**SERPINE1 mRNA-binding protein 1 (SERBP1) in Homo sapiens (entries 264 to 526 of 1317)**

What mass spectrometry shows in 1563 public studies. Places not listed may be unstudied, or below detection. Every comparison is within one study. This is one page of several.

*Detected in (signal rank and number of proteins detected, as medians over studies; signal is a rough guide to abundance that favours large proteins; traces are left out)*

- bone marrow reticulocytes	rank 180 of 1700 (1 study)
- SK-MEL-2 cells	rank 350 of 6600 (1 study)
- Panc-1 cells	rank 320 of 5300 (9 studies, middle half 260 to 410)
- RKO cells	rank 310 of 5200 (9 studies, middle half 200 to 490)
- RH36 cells	rank 280 of 4300 (1 study)
- LNCaP-abl cells	rank 190 of 1900 (1 study)
- spleen	rank 250 of 3200 (1 study)
- MDA-MB-468 cells	rank 330 of 5600 (5 studies, 180 to 680)
- HPDE cells	rank 220 of 2500 (1 study)
- lymphoblastoid cells	rank 260 of 3600 (2 studies, 150 to 380)
- SK-OV-3 cells	rank 260 of 3400 (6 studies, 130 to 390)
- mesenchymal stem cells	rank 300 of 4800 (4 studies, 99 to 760)
- LP-1 cells	rank 400 of 8100 (1 study)
- Calu-3 cells (Homo sapiens with Severe acute respiratory syndrome coronavirus 2)	rank 380 of 7400 (4 studies, 350 to 520)
- valve interstitial cells	rank 390 of 7600 (1 study)
- embryoid bodies	rank 380 of 7200 (1 study)
- COR-L24 cells	rank 410 of 8500 (1 study)
- synovial fibroblasts	rank 210 of 2200 (3 studies, 44 to 690)
- tumor pericytes	rank 340 of 5600 (1 study)
- neuroblastoma cells	rank 180 of 1600 (3 studies, 170 to 240)
- double-positive cells	rank 340 of 5800 (1 study)
- low-grade serous ovarian carcinoma cell lines	rank 340 of 5500 (1 study)
- trophoblast stem cells	rank 330 of 5200 (2 studies, 320 to 340)
- MCF-7 cells	rank 300 of 4400 (34 studies, middle half 240 to 430)
- CD8+ CAR-T cells	rank 360 of 6400 (1 study)
- IGROV1 cells	rank 330 of 5200 (1 study)
- SW480 cells	rank 370 of 6500 (9 studies, middle half 320 to 430)
- MNT-1 cells	rank 350 of 5800 (2 studies, 180 to 510)
- LS1034 cells	rank 410 of 7900 (1 study)
- iPSC-derived retinal pigment epithelium	rank 400 of 7600 (1 study)
- THP-1 macrophages (Homo sapiens with Vaccinia virus)	rank 390 of 7200 (1 study)
- BEAS-2B cells	rank 230 of 2500 (3 studies, 160 to 560)
- NIH:OVCAR-3 cells	rank 320 of 4900 (1 study)
- HMC3 cells	rank 420 of 8100 (2 studies, 290 to 540)
- H441 cells	rank 400 of 7600 (3 studies, 360 to 670)
- KM12 cells	rank 340 of 5500 (2 studies, 170 to 520)
- ovarian tumor	rank 400 of 7300 (3 studies, 350 to 680)
- bone marrow mesenchymal progenitor cells	rank 270 of 3500 (1 study)
- MFM223 and MDA-MB-231 cells	rank 390 of 6900 (1 study)
- OSU-CLL cells	rank 140 of 840 (1 study)
- LPS141 cells	rank 380 of 6600 (1 study)
- keratinocytes	rank 300 of 4100 (6 studies, 200 to 580)
- SW620 cells	rank 340 of 5000 (6 studies, 230 to 500)
- HUVEC	rank 370 of 6000 (7 studies, 80 to 1000)
- peripheral blood mononuclear cells	rank 370 of 5900 (5 studies, 280 to 2100)
- bone marrow	rank 300 of 3800 (2 studies, 260 to 340)
- EBC-1 cells	rank 340 of 5000 (2 studies, 160 to 520)
- HepG2 cells	rank 370 of 5800 (21 studies, middle half 300 to 520)
- GSC456 glioblastoma stem cells	rank 400 of 7000 (1 study)
- conventional CD4+ T cells	rank 260 of 3000 (1 study)
- OPM-2 cells	rank 440 of 8100 (1 study)
- neural stem cells	rank 450 of 8400 (2 studies, 280 to 610)
- 2102Ep cells	rank 280 of 3200 (1 study)
- differentiated SH-SY5Y cells	rank 180 of 1300 (1 study)
- neurons	rank 370 of 5800 (1 study)
- inner foreskin	rank 120 of 580 (1 study)
- testis	rank 310 of 3900 (2 studies, 160 to 460)
- BJ-5ta cells	rank 390 of 6400 (1 study)
- SCC13 cells	rank 320 of 4400 (1 study)
- jejunal enteroids	rank 410 of 6700 (1 study)
- OV231 cells	rank 420 of 7200 (1 study)
- A431 cells	rank 390 of 6200 (4 studies, 150 to 850)
- Caco-2 cells	rank 340 of 4500 (7 studies, 130 to 980)
- OECM-1 cells	rank 410 of 6700 (1 study)
- U251 cells	rank 370 of 5400 (3 studies, 330 to 770)
- outer foreskin	rank 120 of 600 (1 study)
- KGN cells	rank 320 of 4100 (3 studies, 280 to 550)
- PSN1 cells	rank 480 of 8900 (1 study)
- HT-29 cells	rank 430 of 7100 (6 studies, 240 to 790)
- MKN45 cells	rank 250 of 2400 (1 study)
- A549 cells (Homo sapiens with Influenza A virus)	rank 430 of 7100 (4 studies, 300 to 540)
- iPSC-derived cardiac cells	rank 420 of 6800 (1 study)
- HaCaT cells	rank 240 of 2300 (10 studies, middle half 130 to 390)
- C1R cells	rank 240 of 2200 (1 study)
- HPAC cells	rank 250 of 2400 (3 studies, 220 to 520)
- differentiated neural progenitor cells	rank 400 of 5900 (1 study)
- A549 cells (Homo sapiens with Human adenovirus C serotype 5)	rank 390 of 5600 (1 study)
- ABC-1 cells	rank 300 of 3300 (1 study)
- A-498 cells	rank 380 of 5300 (2 studies, 330 to 420)
- pericytes	rank 420 of 6500 (1 study)
- Caco-2 cells (Homo sapiens with Severe acute respiratory syndrome coronavirus 2)	rank 370 of 5100 (4 studies, 160 to 510)
- CD3+ T cells	rank 290 of 3100 (1 study)
- endothelial colony forming cells	rank 480 of 8300 (1 study)
- SW48 cells	rank 300 of 3400 (1 study)
- intestine	rank 250 of 2400 (2 studies, 110 to 400)
- bone marrow plasma cells	rank 370 of 4900 (2 studies, 340 to 390)
- iPSC-derived neurons	rank 430 of 6800 (6 studies, 260 to 660)
- WM989-A6-G3 cells	rank 89 of 280 (1 study)
- PC-3 cells	rank 400 of 5800 (10 studies, middle half 230 to 1200)
- KM12SM cells	rank 430 of 6700 (1 study)
- QH cells	rank 320 of 3500 (1 study)
- cytotrophoblast progenitor cells	rank 290 of 2900 (1 study)
- WM-266-4 cells	rank 260 of 2500 (1 study)
- HSC-6 cells	rank 300 of 3200 (1 study)
- HFF-1 cells (Homo sapiens with Monkeypox virus)	rank 300 of 3000 (1 study)
- NCI-H1650 cells	rank 310 of 3300 (1 study)
- peripheral blood leukocytes	rank 340 of 4100 (1 study)
- HSMM-C3 cells	rank 350 of 4100 (1 study)
- MOLT-16 cells	rank 310 of 3400 (1 study)
- KM12C cells	rank 450 of 6800 (1 study)
- SF188 cells	rank 280 of 2800 (1 study)
- OE19 cells	rank 310 of 3200 (1 study)
- ChiPS4 cells	rank 340 of 3900 (1 study)
- regulatory T cells	rank 310 of 3100 (1 study)
- lentoid bodies	rank 520 of 8700 (1 study)
- AML cells	rank 420 of 5800 (4 studies, 47 to 740)
- patient-derived tumoroids	rank 450 of 6600 (1 study)
- adipose-derived stem cells	rank 310 of 3100 (1 study)
- oral squamous cell carcinoma tissue	rank 230 of 1700 (1 study)
- oral squamous cell carcinoma	rank 380 of 4600 (1 study)
- umbilical cord blood	rank 260 of 2200 (1 study)
- HFFF-TERT fibroblasts (Homo sapiens with Vaccinia virus)	rank 470 of 6900 (2 studies, 440 to 500)
- microglia	rank 480 of 7200 (1 study)
- BPH1 cells	rank 220 of 1600 (1 study)
- MKL-1 cells (Homo sapiens with Merkel cell polyomavirus)	rank 350 of 3900 (1 study)
- T cells	rank 340 of 3700 (7 studies, 43 to 1300)
- buccal epithelial cells	rank 120 of 440 (1 study)
- THP-1 macrophages	rank 320 of 3200 (11 studies, middle half 260 to 450)
- myoblasts (Homo sapiens with Zika virus)	rank 320 of 3300 (1 study)
- myoblasts	rank 290 of 2700 (2 studies, 230 to 350)
- U2OS cells	rank 400 of 4800 (20 studies, middle half 220 to 600)
- prostate cancer cells	rank 380 of 4500 (4 studies, 170 to 650)
- RPTEC/TERT1 cells	rank 330 of 3300 (2 studies, 300 to 360)
- SUP-T1 cells	rank 300 of 2700 (2 studies, 240 to 360)
- iPSC-derived midbrain progenitor cells	rank 470 of 6700 (1 study)
- intestinal epithelial cell monolayers	rank 430 of 5500 (1 study)
- Caki-1 cells	rank 270 of 2200 (3 studies, 260 to 380)
- KURAMOCHI cells	rank 410 of 5100 (1 study)
- SUM159PT cells	rank 430 of 5600 (6 studies, 65 to 2200)
- TT cells	rank 520 of 8100 (1 study)
- A673 cells	rank 450 of 5900 (2 studies, 140 to 750)
- Huh1 cells	rank 450 of 5900 (2 studies, 380 to 510)
- retinal pigment epithelium	rank 490 of 7100 (1 study)
- brain endothelial cells	rank 540 of 8500 (1 study)
- HFFF-TERT fibroblasts	rank 490 of 6900 (2 studies, 450 to 520)
- HFFF2 cells	rank 480 of 6700 (1 study)
- SK-N-BE(2)-C cells	rank 400 of 4700 (1 study)
- RPE1 cells	rank 320 of 3000 (6 studies, 240 to 640)
- embryonic stem cells	rank 500 of 7100 (6 studies, 120 to 640)
- A549 cells (Homo sapiens with Influenza B virus)	rank 430 of 5300 (1 study)
- Huh7 cells (Homo sapiens with Zika virus)	rank 250 of 1800 (1 study)
- BT40 cells	rank 410 of 4600 (1 study)
- SCC-25 cells	rank 340 of 3300 (1 study)
- OVSAHO cells	rank 420 of 5000 (1 study)
- DKFZ-BT40 cells	rank 450 of 5600 (1 study)
- ARPE-19 cells	rank 490 of 6600 (2 studies, 400 to 580)
- pancreatic islets	rank 410 of 4700 (3 studies, 99 to 1100)
- coronary artery smooth muscle cells	rank 370 of 3800 (1 study)
- P12-ICHIKAWA cells	rank 350 of 3300 (1 study)
- NB1 cells	rank 560 of 8300 (2 studies, 440 to 670)
- 786-O cells	rank 270 of 1900 (2 studies, 220 to 310)
- A549-hACE2 cells (Homo sapiens with Severe acute respiratory syndrome coronavirus 2)	rank 500 of 6700 (1 study)
- chorionic villi	rank 240 of 1500 (1 study)
- stem cell-derived islets	rank 420 of 4700 (1 study)
- OMM2.5 cells	rank 360 of 3400 (1 study)
- NCI-H838 cells	rank 350 of 3100 (1 study)
- kidney endothelial cells	rank 570 of 8500 (1 study)
- Calu-3 cells	rank 540 of 7400 (2 studies, 380 to 700)
- ovarian carcinoma	rank 420 of 4400 (1 study)
- LM2 cells	rank 540 of 7400 (1 study)
- thymus	rank 350 of 3100 (1 study)
- esophagus	rank 370 of 3400 (5 studies, 190 to 710)
- SUIT-2 cells	rank 300 of 2300 (2 studies, 190 to 420)
- DU145 cells	rank 500 of 6200 (2 studies, 400 to 600)
- CCRF-CEM cells	rank 380 of 3600 (1 study)
- naive T cells	rank 470 of 5400 (1 study)
- bone marrow mesenchymal stem cells	rank 400 of 4000 (3 studies, 190 to 2500)
- U-87 MG cells	rank 460 of 5200 (4 studies, 190 to 1500)
- urothelial tumoroids	rank 400 of 3800 (1 study)
- MRC-5 cells	rank 380 of 3500 (3 studies, 310 to 540)
- VCaP cells	rank 510 of 6300 (2 studies, 180 to 850)
- ECRF24 cells	rank 370 of 3300 (1 study)
- A549-hACE2 cells	rank 530 of 6700 (1 study)
- tonsil	rank 460 of 5000 (1 study)
- iPSC-derived cardiomyocytes	rank 370 of 3300 (7 studies, 280 to 1000)
- colon	rank 390 of 3500 (10 studies, middle half 220 to 600)
- hTERT-BJ-5ta fibroblasts	rank 320 of 2300 (1 study)
- CD4+CCR6+ T cells	rank 460 of 5000 (1 study)
- OVCAR-8 cells	rank 510 of 6000 (3 studies, 220 to 530)
- skin tumor	rank 530 of 6500 (1 study)
- CaOV3 cells	rank 470 of 5000 (1 study)
- HFF-1 cells	rank 450 of 4700 (4 studies, 270 to 1000)
- MDA-MB-435 cells	rank 300 of 2000 (1 study)
- T24 cells	rank 360 of 3000 (3 studies, 160 to 1200)
- stratum corneum	rank 400 of 3500 (1 study)
- PC-3 and PC-3M cells	rank 340 of 2600 (1 study)
- melanoma tumor	rank 350 of 2700 (1 study)
- WaGa cells (Homo sapiens with Merkel cell polyomavirus)	rank 430 of 4200 (1 study)
- iPSC-derived astrocytes	rank 560 of 6800 (4 studies, 430 to 1200)
- NCI-H23 cells	rank 500 of 5400 (2 studies, 470 to 520)
- fibroblasts	rank 510 of 5700 (6 studies, 310 to 1000)
- ACHN cells	rank 400 of 3400 (1 study)
- MelJuSo cells	rank 480 of 5000 (2 studies, 180 to 790)
- pancreatic ductal adenocarcinoma cells	rank 260 of 1400 (1 study)
- T-ALL cells	rank 320 of 2100 (1 study)
- CD4+ CAR-T cells	rank 490 of 5100 (1 study)
- cervical squamous cell carcinoma cells	rank 550 of 6300 (1 study)
- nasal epithelium ALI culture (Homo sapiens with Severe acute respiratory syndrome coronavirus 2)	rank 460 of 4300 (1 study)
- iPSC-derived cortical neurons	rank 510 of 5500 (2 studies, 47 to 980)
- PL45 cells	rank 350 of 2500 (1 study)
- neural stem cell spheroids	rank 360 of 2600 (1 study)
- prostate cancer organoids	rank 590 of 7100 (1 study)
- skin fibroblasts	rank 440 of 3900 (8 studies, middle half 400 to 650)
- hCMEC/D3 cells	rank 520 of 5500 (2 studies, 410 to 630)
- UM-UC-3 cells	rank 450 of 4100 (2 studies, 210 to 690)
- nasal epithelium ALI culture	rank 460 of 4300 (1 study)
- RPMI-8226 cells	rank 490 of 4900 (3 studies, 240 to 910)
- SNU-475 cells	rank 230 of 1000 (1 study)
- A1847 cells	rank 470 of 4400 (1 study)
- HPB-ALL cells	rank 410 of 3200 (1 study)
- Capan-2 cells	rank 350 of 2400 (3 studies, 300 to 770)
- peripheral blood leukemia cells	rank 540 of 5600 (3 studies, 520 to 540)
- naive B cells	rank 410 of 3300 (2 studies, 240 to 590)
- aortic endothelial cells	rank 570 of 6100 (2 studies, 310 to 820)
- HCA2 fibroblasts	rank 320 of 2000 (1 study)
- exocrine pancreas	rank 560 of 5800 (2 studies, 390 to 730)
- pancreatic neuroendocrine neoplasm	rank 610 of 7000 (1 study)
- urothelial tumor cells	rank 450 of 3700 (1 study)
- RERF-LC-KJ cells	rank 420 of 3300 (1 study)
- umbilical vein endothelial cells	rank 480 of 4100 (6 studies, 100 to 710)
- iPSC-derived neural stem cells	rank 290 of 1500 (1 study)
- Huh7 cells (Homo sapiens with Dengue virus)	rank 320 of 1800 (1 study)
- HK-2 cells	rank 510 of 4600 (2 studies, 350 to 660)
- embryo	rank 260 of 1200 (1 study)
- placental villi (Homo sapiens with Zika virus)	rank 420 of 3200 (1 study)
- HFF-1 cells (Homo sapiens with Human betaherpesvirus 5)	rank 540 of 5100 (1 study)
- dental pulp stem cells	rank 500 of 4400 (1 study)
- HSB-2 cells	rank 440 of 3300 (1 study)
- KCNR cells	rank 710 of 8700 (1 study)
- PeTa cells	rank 460 of 3700 (1 study)
- exocrine pancreas parenchyma	rank 380 of 2500 (1 study)
- hepatic stellate cells	rank 610 of 6400 (1 study)
- pleura	rank 570 of 5500 (1 study)
- PANC-1 and stellate cell co-culture	rank 360 of 2200 (1 study)
- Hs 578T cells	rank 570 of 5600 (2 studies, 350 to 800)
- cortex-derived Silk-Ovarioids	rank 180 of 580 (1 study)
- coronary artery endothelial cells	rank 480 of 3900 (4 studies, 270 to 2400)
- AsPC-1 cells	rank 490 of 4000 (3 studies, 54 to 800)
- H4 cells	rank 550 of 5100 (1 study)
- cerebral organoids	rank 570 of 5400 (9 studies, middle half 430 to 680)
- brown adipocytes	rank 430 of 3100 (1 study)
- BT-20 cells	rank 600 of 6000 (2 studies, 420 to 790)
- AML blasts	rank 590 of 5800 (2 studies, 450 to 730)
- alveolar type 2 epithelial cells	rank 400 of 2600 (1 study)
- lung endothelial cells	rank 720 of 8500 (1 study)
- Patu-T cells	rank 410 of 2800 (1 study)
- peripheral blood AML blasts	rank 580 of 5500 (1 study)
- internal thoracic artery endothelial cells	rank 430 of 3000 (1 study)
- ALL-SIL cells	rank 450 of 3300 (1 study)
- cortical organoids	rank 550 of 4800 (5 studies, 320 to 840)
- amniotic fluid cells	rank 420 of 2700 (1 study)
- mesangial cells	rank 660 of 6800 (1 study)
- cholangiocytes	rank 690 of 7500 (1 study)
- pancreatic stellate cells	rank 410 of 2600 (2 studies, 220 to 600)
- CuFi-5 cells	rank 490 of 3700 (1 study)
- liver endothelial cells	rank 740 of 8400 (1 study)
- MUTZ-3 cells	rank 520 of 4200 (1 study)
- QBI-293 cells	rank 680 of 7000 (1 study)
- SNU-387 cells	rank 640 of 6300 (2 studies, 620 to 660)
- bone marrow leukemic blasts	rank 380 of 2200 (1 study)
- esophageal epithelium	rank 410 of 2500 (1 study)
- reticulocytes	rank 280 of 1200 (1 study)
- epidermal keratinocytes	rank 440 of 2900 (3 studies, 160 to 840)